PCM1-GFP centriolar satellite pull-down from chicken STIL knockout DT40 cells

STIL is required to start building new centrioles, so DT40 chicken B-lymphoma cells lacking it gradually lose their centrioles and become acentriolar. Endogenous PCM1, the scaffold of centriolar satellites, carries a GFP tag in these cells. Satellites were enriched on a sucrose gradient from cells briefly treated with nocodazole and cytochalasin B, then pulled down with anti-GFP antibody. The pull-down is compared with an IgG isotype control from the same fractions.

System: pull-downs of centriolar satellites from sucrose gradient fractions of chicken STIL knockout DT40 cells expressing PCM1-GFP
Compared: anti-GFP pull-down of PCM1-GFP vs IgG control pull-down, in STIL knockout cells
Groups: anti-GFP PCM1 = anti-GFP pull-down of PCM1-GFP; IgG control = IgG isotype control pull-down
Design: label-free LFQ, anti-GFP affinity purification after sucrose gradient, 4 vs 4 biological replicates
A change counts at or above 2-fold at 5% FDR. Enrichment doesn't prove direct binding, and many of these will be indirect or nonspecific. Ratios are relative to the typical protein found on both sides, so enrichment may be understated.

Of 385 proteins compared, 132 were enriched.

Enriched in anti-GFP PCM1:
Pericentriolar material 1 protein (PCM1): 62000-fold, q=1e-05; Uncharacterized protein (HERC2): 25000-fold, q=6e-06; Isoform of A0A1D5PD78, Uncharacterized protein (F1NPE2): 21000-fold, q=9e-06; Uncharacterized protein (CEP131): 4300-fold, q=6e-05; Uncharacterized protein (E1C3K2): 3600-fold, q=0.0001; Uncharacterized protein (BICD2): 3100-fold, q=2e-05; Uncharacterized protein (CDK5RAP2): 2300-fold, q=2e-05; Dynactin subunit 2 (DCTN2): 2200-fold, q=1e-05; Uncharacterized protein (WDR37): 1200-fold, q=0.0001; Uncharacterized protein (SSX2IP): 1000-fold, q=1e-05.
Uncharacterized protein (BBS4): 890-fold, q=0.0001; Uncharacterized protein (CEP128): 850-fold, q=0.0001; Uncharacterized protein (PIBF1): 760-fold, q=2e-05; Uncharacterized protein (AKAP9): 720-fold, q=9e-06; Uncharacterized protein (CCDC77): 610-fold, q=0.0004; Isoform of A0A1D5PAG3, Uncharacterized protein (CEP170): 600-fold, q=0.0002; Uncharacterized protein (DYNC1H1): 560-fold, q=5e-05; Isoform of A0A1D5P0L6, Uncharacterized protein (ACTR1A): 500-fold, q=5e-05; Uncharacterized protein (CEP250): 410-fold, q=3e-05; Dynactin subunit 1 (DCTN1): 210-fold, q=0.0005.
Uncharacterized protein (PCNT): 210-fold, q=0.0001; Uncharacterized protein (USP9X): 200-fold, q=0.0003; Uncharacterized protein (HMMR): 180-fold, q=0.0004; Uncharacterized protein (CNTRL): 170-fold, q=0.0005; Isoform of A0A1D5P7R9, Uncharacterized protein (MYCBP2): 110-fold, q=0.0001; Kinectin (KTN1): 100-fold, q=0.0003; Uncharacterized protein (KIAA1328): 86-fold, q=0.001; Isoform of A0A1D5P1B0, Uncharacterized protein (CLASP2): 71-fold, q=0.0004; Uncharacterized protein (A0A1D5PBR9): 70-fold, q=0.001; enhanced green fluorescent protein (EGFP): 66-fold, q=0.008.
Isoform of A0A1D5PJC4, Uncharacterized protein (CEP290): 57-fold, q=0.005; Isoform of R4GIN8, Uncharacterized protein (PRKACB): 49-fold, q=0.002; Trifunctional enzyme subunit beta, mitochondrial (Gga.6352): 40-fold, q=0.0003; Protein disulfide-isomerase (P4HB): 34-fold, q=0.0006; Isoform of H9KZF8, ATP synthase subunit gamma (ATP5C1): 31-fold, q=0.004; Centrosomal protein CCDC61 (CCDC61): 26-fold, q=0.006; Uncharacterized protein (CENPE): 22-fold, q=0.002; Uncharacterized protein (SSBP1): 21-fold, q=0.001; Uncharacterized protein (PGAM5): 18-fold, q=0.0004; Uncharacterized protein (PRC1): 18-fold, q=0.006.
Uncharacterized protein (F1P360): 16-fold, q=0.002; Isoform of A0A1D5NYM1, ATP-dependent 6-phosphofructokinase (PFKP): 12-fold, q=0.03; Isoform of A0A1L1RXK7, Uncharacterized protein (NEK2): 12-fold, q=0.004; Gamma-tubulin complex component (TUBGCP3): 11-fold, q=0.002; Ubiquitin-ribosomal protein eS31 fusion protein (RPS27A/UBB): 11-fold, q=0.002; Uncharacterized protein (RAE1): 8.1-fold, q=0.006; Eukaryotic initiation factor 4A-II (EIF4A2): 7.3-fold, q=0.003; Isoform of A0A1D5PT58, 40S ribosomal protein S8 (RPS8): 7.3-fold, q=0.03; Prolyl 4-hydroxylase subunit alpha-1 (P4HA1): 6.7-fold, q=0.004; Uncharacterized protein (PDIA6): 6.6-fold, q=0.04.
Large ribosomal subunit protein uL18 (RPL5): 6.2-fold, q=0.009; Isoform of A0A1D5PXG2, Valosin containing protein (vcp): 6.1-fold, q=0.04; Gamma-tubulin complex component (TUBGCP4): 5.9-fold, q=0.04; Uncharacterized protein (MZT2B): 5.5-fold, q=0.04; Tubulin beta-7 chain (P09244): 4.7-fold, q=0.02; Isoform of A0A1D5NZS8, Uncharacterized protein (ATAD3A): 4.1-fold, q=0.01; Isoform of A0A1D5PVZ8, Uncharacterized protein (UBAP2L): 3.6-fold, q=0.03; Tubulin alpha chain (TUBA4B): 3.2-fold, q=0.03; Tubulin alpha-8 chain (TUBA3E): 3-fold, q=0.04.

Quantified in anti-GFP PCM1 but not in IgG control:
Uncharacterized protein (MIB1): 4/4 replicates; Isoform of A0A1L1RZ47, Uncharacterized protein (TTLL5): 4/4 replicates; Uncharacterized protein (CEP95): 4/4 replicates; Isoform of F1NZS2, Uncharacterized protein (CEP162): 4/4 replicates; Centrosomal protein 43 (FGFR1OP): 4/4 replicates; Uncharacterized protein (POC1A): 4/4 replicates; Uncharacterized protein (CEP76): 4/4 replicates; TALPID3 protein (TALPID3): 4/4 replicates; Uncharacterized protein (F1N9M1): 4/4 replicates; Uncharacterized protein (E1C5B0): 4/4 replicates; Uncharacterized protein (E1BWN2): 4/4 replicates; Uncharacterized protein (E1BSR4): 4/4 replicates; Isoform of A0A1D5PGM1, Uncharacterized protein (DYNC1I2): 4/4 replicates; Isoform of E1BQW3, Uncharacterized protein (HAUS8): 4/4 replicates; Uncharacterized protein (CLASP1): 4/4 replicates; Uncharacterized protein (IFT74): 4/4 replicates; Uncharacterized protein (HAUS2): 4/4 replicates; Uncharacterized protein (CCDC14): 4/4 replicates; Uncharacterized protein (PRKAR2A): 4/4 replicates.
Uncharacterized protein (LACTB): 4/4 replicates; Uncharacterized protein (CCDC18): 4/4 replicates; Uncharacterized protein (KIF14): 4/4 replicates; Uncharacterized protein (BBS7): 4/4 replicates; Uncharacterized protein (DZIP1): 4/4 replicates; Uncharacterized protein (F1NAE4): 4/4 replicates; Isoform of E1C4G5, Uncharacterized protein (TTC8): 4/4 replicates; Uncharacterized protein (CEP135): 4/4 replicates; Lissencephaly-1 homolog (PAFAH1B1): 4/4 replicates; Uncharacterized protein (TRIM37): 4/4 replicates; Uncharacterized protein (DCTN4): 4/4 replicates; Centrosomal protein of 63 kDa (CEP63): 4/4 replicates; Uncharacterized protein (CEP78): 4/4 replicates; Isoform of A0A1D5PNS8, Uncharacterized protein (DYNLRB1): 4/4 replicates; Uncharacterized protein (CCDC66): 4/4 replicates; Isoform of F1NHK0, Uncharacterized protein (CCP110): 4/4 replicates; Acyl-CoA dehydrogenase family member 11 (ACAD11): 4/4 replicates; Outer dense fiber protein 2 (ODF2): 4/4 replicates; Isoform of A0A1L1RQH7, Uncharacterized protein (TPX2): 4/4 replicates.
Uncharacterized protein (LRRCC1): 4/4 replicates; Uncharacterized protein (F1P446): 4/4 replicates; Kinesin-like protein (KIF2C): 4/4 replicates; Uncharacterized protein (CETN2): 4/4 replicates; Isoform of A0A1D5PFG2, Uncharacterized protein (FAM184A): 4/4 replicates; Uncharacterized protein (A0A1D5PBD1): 4/4 replicates; Uncharacterized protein (E1C400): 4/4 replicates; F-actin-capping protein subunit alpha-1 (CAPZA1): 4/4 replicates; Uncharacterized protein (C12H3ORF14): 4/4 replicates; Uncharacterized protein (A0A1D5PSD3): 4/4 replicates; Uncharacterized protein (CEP192): 4/4 replicates; RING-type E3 ubiquitin transferase (TRIM41): 4/4 replicates; Isoform of Q789A4, Nonmuscle myosin heavy chain (MYH10): 4/4 replicates; Uncharacterized protein (VTI1B): 4/4 replicates; Uncharacterized protein (CBY1): 4/4 replicates; Uncharacterized protein (C14ORF80): 4/4 replicates; Uncharacterized protein (WRAP73): 4/4 replicates; Uncharacterized protein (CUL3): 4/4 replicates; Uncharacterized protein (ASPM): 4/4 replicates.
Kinesin-like protein (KIF18A): 4/4 replicates; Uncharacterized protein (MMP9): 4/4 replicates; Protein salvador homolog 1 (SAV1): 4/4 replicates; Isoform of F1NI55, Diacylglycerol kinase (DGKD): 4/4 replicates; Uncharacterized protein (ZBTB21): 4/4 replicates; Uncharacterized protein (DYNLT1): 4/4 replicates; Isoform of A0A1D5NW79, Uncharacterized protein (CCDC88A): 4/4 replicates; Isoform of A0A1D5PYB9, Peptidylprolyl isomerase (FKBP15): 4/4 replicates; Isoform of A0A1D5PGA9, Uncharacterized protein (DYNC1LI2): 4/4 replicates; Uncharacterized protein (PLK4): 4/4 replicates; Uncharacterized protein (HAUS1): 4/4 replicates; Uncharacterized protein (A0A1D5PEQ2): 4/4 replicates; Uncharacterized protein (A0A1L1RM61): 4/4 replicates; Uncharacterized protein (TBL3): 4/4 replicates; Uncharacterized protein (TPGS1): 4/4 replicates; Uncharacterized protein (SDCCAG8): 4/4 replicates.

Even without centrioles, PCM1 still pulls down a broad set of satellite and centrosomal proteins. These include HERC2, CEP131, SSX2IP, BBS4, CEP128, pericentrin (PCNT), CEP250 and centriolin (CNTRL). Dynein-dynactin components and BICD2 are also enriched, and the knockout is a single engineered line.